# p130Cas proximity partners (BioID) in mouse pancreatic fibroblasts

A mouse pancreatic fibroblast line (im-PSC-C2) expressed p130Cas (Bcar1) fused to the promiscuous biotin ligase BirA*. Proteins biotinylated near the bait were captured on streptavidin and compared with captures from cells expressing BirA* alone. p130Cas is a docking protein that FAK and Src phosphorylate at adhesions, and once phosphorylated it recruits CRK-family adaptors.

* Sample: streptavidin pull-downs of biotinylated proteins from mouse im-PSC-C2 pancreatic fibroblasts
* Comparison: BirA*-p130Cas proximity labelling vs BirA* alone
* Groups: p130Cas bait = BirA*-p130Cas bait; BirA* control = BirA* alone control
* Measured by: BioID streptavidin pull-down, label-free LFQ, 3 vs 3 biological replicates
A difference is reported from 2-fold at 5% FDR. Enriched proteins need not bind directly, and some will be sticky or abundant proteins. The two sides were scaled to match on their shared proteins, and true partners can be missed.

Of 300 proteins tested, 63 were enriched.

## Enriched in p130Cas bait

| Symbol | Fold change |
| --- | --- |
| Peak1 | 13× |
| Prrc2a | 11× |
| Raph1 | 7.7× |
| Rab11fip5 | 5.7× |
| Sh3kbp1 | 5.4× |
| Lpp | 5× |
| Tnrc6b | 4.7× |
| Kank2 | 4.3× |
| Prrc2b | 4.1× |
| Cct8 | 4× |
| Tns3 | 3.3× |
| Zyx | 3× |
| Tjp1 | 3× |
| Xpo5 | 2.9× |
| Cd2ap | 2.9× |
| Ccdc88a | 2.8× |
| Ptpn23 | 2.8× |
| Macf1 | 2.8× |
| Wnk1 | 2.7× |
| Afdn | 2.7× |
| Sec16a | 2.6× |
| Eps15l1 | 2.3× |
| Sec24b | 2.3× |
| Tjp2 | 2.2× |
| Erbin | 2.2× |
| Ube2o | 2.1× |
| Synj1 | 2.1× |
| Micall2 | 2× |
| Tnks1bp1 | 2× |
| Dab2 | 2× |
| Prrc2c | 2× |

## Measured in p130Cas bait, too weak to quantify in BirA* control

| Gene name | Replicates detected |
| --- | --- |
| Bcar1 | 3/3 |
| Ptk2 | 3/3 |
| Ptpn12 | 3/3 |
| Anks1a | 3/3 |
| Pxn | 3/3 |
| Mical1 | 3/3 |
| Rapgef1 | 3/3 |
| Arhgap32 | 3/3 |
| Wdr44 | 3/3 |
| Apc | 3/3 |
| Dlg5 | 3/3 |
| Ppp2r3a | 3/3 |
| Igbp1 | 3/3 |
| Reps1 | 3/3 |
| Limd1 | 3/3 |
| Asap1 | 3/3 |
| Dock1 | 3/3 |
| Camsap2 | 3/3 |
| Arhgap35 | 3/3 |
| Eif3a | 3/3 |
| Scyl2 | 3/3 |
| Cttnbp2nl | 3/3 |
| Phactr4 | 3/3 |
| Inppl1 | 3/3 |
| Fam91a1 | 3/3 |
| Prag1 | 3/3 |
| Bltp3b | 3/3 |
| Sipa1l1 | 3/3 |
| Fmn1 | 3/3 |
| Ythdf3 | 3/3 |
| Stk38 | 3/3 |
| Cenpe | 3/3 |

FAK, paxillin and the phosphatase PTPN12 were detected only with the bait. C3G (Rapgef1) was also detected only with the bait; this exchange factor is brought to phosphorylated p130Cas through CRK.